**TG 18:2_30:0**

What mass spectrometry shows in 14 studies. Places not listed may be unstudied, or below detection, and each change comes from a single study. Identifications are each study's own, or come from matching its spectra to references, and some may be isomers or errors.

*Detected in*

- blood plasma (Homo sapiens) — 4 studies
- blood serum (Bos taurus) — 1 study
- blood serum (Homo sapiens) — 1 study
- adipose stem cells (Homo sapiens) — 1 study
- umbilical cord blood plasma (Homo sapiens) — 1 study
- MCF-7 cells (Homo sapiens) — 1 study
- T-47D cells (Homo sapiens) — 1 study
- A549 cells (Homo sapiens) — 1 study
- bone marrow-derived macrophages (Mus musculus) — 1 study
- blood plasma (Mus musculus) — 1 study
- liver (Mus musculus) — 1 study
- white adipose tissue (Myotis lucifugus) — 1 study

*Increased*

- plasma of mice bearing A375 human melanoma xenografts | long-chain triglyceride ketogenic diet vs control diet | 5.1× (n=11)
- plasma of mice bearing A375 human melanoma xenografts | LCT-MCT ketogenic diet vs control diet | 3.6× (n=10)
- plasma of mice bearing WM3000 human melanoma xenografts | long-chain triglyceride ketogenic diet vs control diet | 12× (n=12)
- plasma of mice bearing WM3000 human melanoma xenografts | LCT-MCT ketogenic diet vs control diet | 10× (n=12)
- plasma of mice bearing WM47 human melanoma xenografts | long-chain triglyceride ketogenic diet vs control diet | 5× (n=7)
- bone marrow-derived macrophages from male C57BL/6J mice | TLR2 ligand (48 h) vs no ligand, both preloaded with acetylated LDL | 1.7× (n=4)
- bone marrow-derived macrophages from male C57BL/6J mice | TLR3 ligand (48 h) vs no ligand, both preloaded with acetylated LDL | 5.1× (n=4)
- bone marrow-derived macrophages from male C57BL/6J mice | TLR4 ligand (48 h) vs no ligand, both preloaded with acetylated LDL | 13× (n=4)
- bone marrow-derived macrophages from male C57BL/6J mice | TLR7 ligand (48 h) vs no ligand, both preloaded with acetylated LDL | 9.1× (n=4)
- bone marrow-derived macrophages from male C57BL/6J mice | TLR9 ligand (48 h) vs no ligand, both preloaded with acetylated LDL | 2.5× (n=4)
- bone marrow-derived macrophages differentiated in culture from C57BL/6J mice | TLR3 ligand (24 h) vs untreated | 2.1× (n=4)
- human MCF-7 breast cancer cells | giredestrant (1 nM, 7 days) vs DMSO | 2.1× (n=4)
- human MCF-7 breast cancer cells | giredestrant plus palbociclib (7 days) vs DMSO | 4× (n=4)